# Staphylococcus aureus SAOUHSC_00584, LXG domain-containing protein [Q2G0I1]

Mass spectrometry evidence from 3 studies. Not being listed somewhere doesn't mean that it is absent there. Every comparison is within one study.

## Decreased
ciprofloxacin-resistant vs ciprofloxacin-sensitive strain, both in TSB medium — ciprofloxacin-resistant Staphylococcus aureus (strain NCTC 8325 background) vs ciprofloxacin-sensitive Staphylococcus aureus (strain NCTC 8325 background) — 3.4x (n=3)
monensin-resistant mutant 2 vs susceptible parent strain — Staphylococcus aureus USA300 JE2 strains grown in Mueller-Hinton broth — 1.9x (n=2)
monensin-resistant mutant 3 vs susceptible parent strain — Staphylococcus aureus USA300 JE2 strains grown in Mueller-Hinton broth — 1.6x (n=2)
monensin-resistant mutant 4 vs susceptible parent strain — Staphylococcus aureus USA300 JE2 strains grown in Mueller-Hinton broth — 1.3x (n=2)
3.13 µM I16 vs DMSO, stationary phase — Staphylococcus aureus NCTC 8325 cultures in stationary growth phase — 9.4x (n=3)